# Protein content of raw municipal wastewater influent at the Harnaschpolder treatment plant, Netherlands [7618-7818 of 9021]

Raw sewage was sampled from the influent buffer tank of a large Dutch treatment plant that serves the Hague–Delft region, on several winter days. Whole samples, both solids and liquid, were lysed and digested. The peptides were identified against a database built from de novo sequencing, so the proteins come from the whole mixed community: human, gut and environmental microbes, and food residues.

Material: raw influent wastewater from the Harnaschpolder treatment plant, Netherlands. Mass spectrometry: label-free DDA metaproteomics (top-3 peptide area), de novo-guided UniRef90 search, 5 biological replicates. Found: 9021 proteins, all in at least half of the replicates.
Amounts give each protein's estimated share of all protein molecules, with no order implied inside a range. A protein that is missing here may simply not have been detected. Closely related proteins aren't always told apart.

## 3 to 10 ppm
A0A0E0JP10, Cupin type-1 domain-containing protein from Oryza punctata
A0A0E0LII4, Bifunctional inhibitor/plant lipid transfer protein/seed storage helical domain-containing protein from Oryza punctata
A0A0E0MGR9, Barwin domain-containing protein from Oryza punctata
A0A0J0URM5, Catalase
A0A0Q4S5X6, Cell surface protein
A0A0S9F0Q4, Cell surface protein
A0A0U3RL59, 3-ketoacyl-ACP reductase
A0A134CB51, Hydroxylamine reductase
A0A1B3M236, Nitrate reductase alpha subunit
A0A1C5Q0C3, Ketol-acid reductoisomerase (NADP(+))
A0A1G8NKQ2, Flagellin
A0A1I4ATW4, Ketol-acid reductoisomerase (NADP(+))
A0A1I5L7S5, Glyceraldehyde-3-phosphate dehydrogenase
A0A1J0LK71, ATP synthase subunit beta
A0A1J5KNW2, Glutamate dehydrogenase
A0A1Q6JZC1, Aspartate--tRNA ligase
A0A1W9V0L9, Pyruvate phosphate dikinase
A0A1Y3C6E8, Protein-export protein SecB
A0A241VWI5, SCP-2 sterol transfer family protein
A0A2G2H7S1, Elongation factor Tu
A0A2G6R6C6, Chaperone protein DnaK
A0A2N6FZ90, Ketol-acid reductoisomerase (NADP(+))
A0A2T4TQL3, Electron transfer flavoprotein subunit beta
A0A2U1C379, TRAP-type mannitol/chloroaromatic compound transport system substrate-binding protein
A0A349ZUH7, Reverse rubrerythrin
A0A366MJR4, Cytochrome-c oxidase cbb3-type subunit I
A0A374T9U8, Lipoprotein
A0A3D4DWI8, Nitrite reductase
A0A3D4XDJ3, Pyruvate phosphate dikinase
A0A3D5NT24, Elongation factor Tu
A0A520D2K3, 60 kDa chaperonin
A0A5C8JKF5, Glutamate dehydrogenase
A0A660N4K8, Dihydrolipoyl dehydrogenase
A0A6N8UG95, Enolase
A0A7C6QTT4, Formate--tetrahydrofolate ligase
A0A7L8V3X8, Ribonucleoside-diphosphate reductase
A0A7S5EUI5, IGH c2221_heavy_IGHV3-49_IGHD3-10_IGHJ3 from Homo sapiens
A0A7X8PZR6, NIF system FeS cluster assembly NifU N-terminal domain-containing protein
A0A7X8V7U0, Glutamate dehydrogenase
A0A7X9XGM4, Probable transaldolase
A0A7Y3EQI5, Enolase
A0A920YSD2, Fucose isomerase
A0A923QCB7, Branched-chain amino acid ABC transporter substrate-binding protein
A0A924H3J6, DNA-directed RNA polymerase subunit
A0A927T246, Chaperone protein DnaK
A0A927TT44, Acetyl-CoA acetyltransferase
A0A927Z017, Chaperonin GroEL
A0A927Z9U3, Pyruvate kinase
A0A928M0X8, Elongation factor Tu
A0A928MHW6, Pyruvate phosphate dikinase
A0A928QFJ6, Sn-glycerol-3-phosphate ABC transporter ATP-binding protein UgpC
A0A940A4T9, Glutamate dehydrogenase
A0A941V7N6, Malate dehydrogenase
A0A963NJL1, TRAP transporter substrate-binding protein DctP
A0A964NGQ8, Acetyl-coenzyme A synthetase
A0A970EF72, GGGtGRT protein
A0A9D1CDI2, Chaperonin GroEL
A0A9D5RIV3, Chaperonin GroEL
A0A9D5TFS3, Sugar kinase
ABW99_13955, Aldehyde dehydrogenase from Pandoraea thiooxydans
aceE, Pyruvate dehydrogenase E1 component from Melaminivora suipulveris
acnB, Aconitate hydratase B from Aeromonas hydrophila
Ahy_A04g018520, Heat shock cognate 70 kDa protein from Arachis hypogaea
AsAng_0057740, Dihydrolipoyl dehydrogenase from Aureispira anguillae
atpA, ATP synthase subunit alpha from Dialister micraerophilus
ATR_1700, CoA ester lyase from Aliarcobacter trophiarum
AVENP_0532, PQQ-dependent dehydrogenase methanol/ethanol family from Arcobacter venerupis
B0174_03315, Band 7 domain-containing protein from Arcobacter caeni
BDD18_2014, Ferritin from Acidovorax temperans
BHF72_2227, Dihydrolipoamide acetyltransferase component of pyruvate dehydrogenase complex from Cloacibacterium normanense
bmy2, Beta-amylase from Brachypodium distachyon
BPSY_1787, Formate acetyltransferase from Bifidobacterium psychraerophilum
ccoN, Cytochrome c oxidase CcoNOPQ cbb3-type subunit I from Malaciobacter pacificus
CJ669_02970, Campylo_MOMP domain-containing protein from Aliarcobacter cryaerophilus
clpB, Chaperone protein ClpB from Duganella sacchari
CPB1, Carboxypeptidase B from Gallus gallus
cpn60, 60 kDa chaperonin from Oxalicibacterium horti
CRU91_04525, 2-oxoglutarate ferredoxin oxidoreductase subunit beta from Aliarcobacter vitoriensis
CRV06_12420, Cytochrome b from Halarcobacter anaerophilus
dksA, RNA polymerase-binding transcription factor DksA from Acinetobacter rudis
dnaK, Chaperone protein DnaK from Denitromonas halophila
dnaK, Chaperone protein DnaK from Pseudolactococcus piscium
DW250_06880, TonB-dependent receptor from Segatella copri
DXC16_18890, DUF4988 domain-containing protein from Phocaeicola vulgatus
DXC44_16265, DUF4988 domain-containing protein from Phocaeicola vulgatus
E0H85_04345, Phasin family protein from Acinetobacter terrae
E5982_01895, Glutamate dehydrogenase from Parvibacter caecicola
eno, Enolase from Aureitalea marina
etfA, Electron transfer flavoprotein FAD-binding domain protein from Faecalibacterium cf.
etfB, Electron transfer flavoprotein beta subunit from Prevotella dentalis
F4BLS7, Phosphoglycerate kinase
F994_01726, DcaP-like protein from Acinetobacter bohemicus
fae, Formaldehyde-activating enzyme from Thauera propionica
fdh3B, Formate dehydrogenase FDH3 subunit beta from Arcobacter cryaerophilus
FDK22_10160, 2-oxoglutarate ferredoxin oxidoreductase subunit beta from Arcobacter arenosus
FMOSSE_LOCUS1343, Dihydrolipoyl dehydrogenase from Funneliformis mosseae
G9Q37_08200, Branched-chain amino acid ABC transporter substrate-binding protein from Hydrogenophaga crocea
gap-2, Glyceraldehyde-3-phosphate dehydrogenase from Halolactibacillus alkaliphilus
GAY01_12440, DUF4988 domain-containing protein from Phocaeicola vulgatus
groES, Co-chaperonin GroES from Tolumonas auensis
groL, Chaperonin GroEL from Massilia forsythiae
GWI30_13365, Oligopeptide ABC transporter substrate-binding protein OppA from Aeromonas media
H9914_09455, Dihydropteroate synthase from Candidatus Blautia avicola
hag_1, Flagellin from Lachnospira eligens
hag_2, Flagellin from Agathobacter rectalis
HannXRQ_Chr04g0110291, Putative glucose/ribitol dehydrogenase from Helianthus annuus
hcp_2, Hydroxylamine reductase from Clostridium magnum
HMPREF1981_00408, Serine--tRNA ligase from Bacteroides pyogenes
HNR75_002867, Maltoporin from Tolumonas osonensis
I0TAK0, Electron transfer flavoprotein subunit beta
I6U48_10470, NADP-specific glutamate dehydrogenase from Clostridium thailandense
KRT15, Keratin, type I cytoskeletal 15 from Homo sapiens
KVP70_26705, Nitrous-oxide reductase from Duganella violaceipulchra
L292_1739, Trimeric autotransporter adhesin YadA-like C-terminal membrane anchor domain-containing protein from Acinetobacter junii
LOC127753744, Barwin domain-containing protein from Oryza glaberrima
M1LER1, Kunitz-type protease inhibitor A from Solanum berthaultii
metG, Methionine--tRNA ligase from Acinetobacter ursingii
mqo, malate dehydrogenase (quinone) from Malaciobacter pacificus
MU9_3091, D-galactose/methyl-galactoside binding periplasmic protein MglB from Morganella morganii
nosZ, Sec-dependent nitrous-oxide reductase from Ginsengibacter hankyongi
NT01CX_0538, Acetyl-CoA acetyltransferase from Clostridium novyi
oorB, 2-oxoglutarate:acceptor oxidoreductase beta subunit from Malaciobacter pacificus
pnp, Polyribonucleotide nucleotidyltransferase from Polaromonas vacuolata
ppdK, Pyruvate phosphate dikinase from Parabacteroides distasonis
pta, Phosphate acetyltransferase from Anaeromicropila herbilytica
purC, Phosphoribosylaminoimidazole-succinocarboxamide synthase from Phocaeicola dorei
QNN11_02775, Cell surface protein from Phocaeicola dorei
R5FRT5, Purine biosynthesis protein PURH
R6R9H9, Acetyl-CoA acetyltransferase
R7LIK5, DNA-directed RNA polymerase subunit beta'
R9MCB3, Small ribosomal subunit protein uS9
rbr3B, Reverse rubrerythrin-2 from Clostridium colicanis
RCL2_001681700, Actin cytoplasmic 1 from Rhizophagus clarus
RJG54_05185, Isocitrate dehydrogenase from Arcobacter sp. AZ-2023
rplA, Large ribosomal subunit protein uL1 from Acinetobacter bouvetii
rplB, Large ribosomal subunit protein uL2 from Tolumonas auensis
rplI, Large ribosomal subunit protein bL9 from Brachymonas denitrificans
rplL, Large ribosomal subunit protein bL12 from Stutzerimonas stutzeri
rpmC, Large ribosomal subunit protein uL29 from Faecalibacterium prausnitzii
rpsD, Small ribosomal subunit protein uS4 from Lacrimispora saccharolytica
rpsE, Small ribosomal subunit protein uS5 from uncultured Bacteroides sp. Rifle_16ft_4_minimus_26618
rpsG, Small ribosomal subunit protein uS7 from Segatella oris
rpsL, Small ribosomal subunit protein uS12 from Collinsella aerofaciens
RUM_23110, Glutamate dehydrogenase from Ruminococcus champanellensis
SAMN05192589_11489, Cell surface protein from Paracidovorax valerianellae
SAMN05444278_1077, Malate dehydrogenase (NAD) from Psychroflexus salarius
serS, Serine--tRNA ligase from Prevotella heparinolytica
serS, Serine--tRNA ligase from Jilunia laotingensis
sodB, Superoxide dismutase from Pandoraea pnomenusa
SUBVAR_04976, Glucose/galactose-binding lipoprotein family protein from Subdoligranulum variabile
susD, Starch-binding outer membrane lipoprotein SusD from Segatella hominis
TCM_012673, 21 kDa seed protein from Theobroma cacao
Tola_0035, Porin LamB type from Tolumonas auensis
TPAS_2705, DUF4097 domain-containing protein from Trichococcus pasteurii
tpiA, Triosephosphate isomerase from Nocardia cyriacigeorgica
tsf, Elongation factor Ts from Acinetobacter boissieri
tuf, Elongation factor Tu from Jeotgalibaca dankookensis
typA, Large ribosomal subunit assembly factor BipA from Cecembia lonarensis
U2SL31, Elongation factor Tu
UniRef100_UPI0004788A77, cytochrome-c oxidase cbb3-type subunit I
UniRef100_UPI0004B97C33, phosphoenolpyruvate carboxykinase (ATP)
UniRef100_UPI000D01BD95, formate dehydrogenase FDH3 subunit beta
UniRef100_UPI000E1F8C2C, porin
UniRef100_UPI001116C22C, ABC transporter substrate-binding protein
UniRef100_UPI001119820D, ABC transporter substrate-binding protein
UniRef100_UPI00112F2DEE, NADP-dependent isocitrate dehydrogenase
UniRef100_UPI001BCE5336, ABC transporter substrate-binding protein
UniRef100_UPI001F360FF2, PL29 family lyase N-terminal domain-containing protein
UniRef100_UPI0021B361B8, NADP-dependent isocitrate dehydrogenase
UniRef100_UPI0021B59925, NADP-dependent isocitrate dehydrogenase
UniRef100_UPI0022E28662, ABC transporter substrate-binding protein
UniRef100_UPI002930A87E, co-chaperone GroES
UniRef100_UPI0029D91770, ABC transporter substrate-binding protein
UniRef100_UPI002B4A464D, type 3 fimbria major subunit MrkA
UniRef90_UPI0004099F57, flagellin
UniRef90_UPI0004E23E6E, ABC transporter ATP-binding protein
UniRef90_UPI001040875F, ABC transporter substrate-binding protein
UniRef90_UPI0012BCFE2D, ketol-acid reductoisomerase
UniRef90_UPI0018E05C64, FAD-dependent oxidoreductase
UniRef90_UPI001AE8C682, S-layer homology domain-containing protein
UniRef90_UPI001CFBEC32, ATP synthase subunit beta mitochondrial
UniRef90_UPI001D1145A1, NADP-dependent isocitrate dehydrogenase
UniRef90_UPI001F181FAA, ABC transporter substrate-binding protein
UniRef90_UPI001F40D86A, elongation factor Tu
UniRef90_UPI002011C22A, BT_3928 family protein
UniRef90_UPI0022B9A842, methionine--tRNA ligase
UniRef90_UPI0023DE6560, pilin
UniRef90_UPI0024828B1A, TonB-dependent receptor
UniRef90_UPI0024848CAB, flagellin
UniRef90_UPI0025864975, isocitrate lyase
UniRef90_UPI0025BDA3FD, BMP family ABC transporter substrate-binding protein
UniRef90_UPI0025D3E376, porin
UniRef90_UPI0025EF9158, rubredoxin-like domain-containing protein
UniRef90_UPI002624C1FD, flagellin
UniRef90_UPI00265C9E7B, S-layer homology domain-containing protein
UniRef90_UPI0026ECE51C, chaperonin GroEL
UniRef90_UPI0027E37004, OmpA family protein
UniRef90_UPI00289C746D, trimeric porin PorB
UniRef90_UPI002AAC3A39, flagellin
VIC01_04317, Cell surface protein from Phocaeicola vulgatus
WP3W19E03_15820, Outer membrane protein from Aeromonas veronii